== Cdk12, Cyclin-dependent kinase 12 in Rattus norvegicus ==

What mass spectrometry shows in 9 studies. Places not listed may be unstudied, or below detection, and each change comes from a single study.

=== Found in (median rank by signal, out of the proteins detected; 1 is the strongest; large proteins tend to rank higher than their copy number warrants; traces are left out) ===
R28 cells; #710 of 4200 (1 study)
NR8383 cells; #1200 of 6000 (1 study)
INS-1 832/13 cells; #1500 of 3200 (1 study)
INS-1 cells; #2600 of 5000 (1 study)
spermatocytes; #2600 of 4300 (1 study)
heart primordium; #3500 of 7200 (1 study)
INS-1E cells; #4700 of 10000 (1 study)
primitive heart tube; #4000 of 7100 (1 study)
frontal cortex; #4200 of 6700 (1 study)

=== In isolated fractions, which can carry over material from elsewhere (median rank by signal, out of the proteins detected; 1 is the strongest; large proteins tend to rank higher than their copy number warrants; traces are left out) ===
INS-1E cells, membranes; #2500 of 9300 (1 study)

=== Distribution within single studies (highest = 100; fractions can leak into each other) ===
fractions of INS-1E cells: membranes 100, whole 39, nucleus 33, cytoplasm 8

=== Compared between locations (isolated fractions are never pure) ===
Rattus norvegicus INS-1E cells | cytoplasm vs total lysate | 6.5× lower (n=3)
Rattus norvegicus INS-1E cells | membrane fraction vs total lysate | 2.1× higher (n=3)

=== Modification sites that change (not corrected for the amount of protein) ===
S273 and/or S275 phosphorylation (Q3MJK5): differentiated rat L6 myotubes | hyperosmotic stress vs untreated | 2.9× lower (n=3)
S317 phosphorylation (Q3MJK5): differentiated rat L6 myotubes | hyperosmotic stress vs untreated | 2.1× lower (n=3)
S324 phosphorylation (Q3MJK5): differentiated rat L6 myotubes | hyperosmotic stress vs untreated | 2× lower (n=3)
S340 and/or S342 and/or S344 phosphorylation (Q3MJK5): differentiated rat L6 myotubes | hyperosmotic stress vs untreated | 6.3× lower (n=3)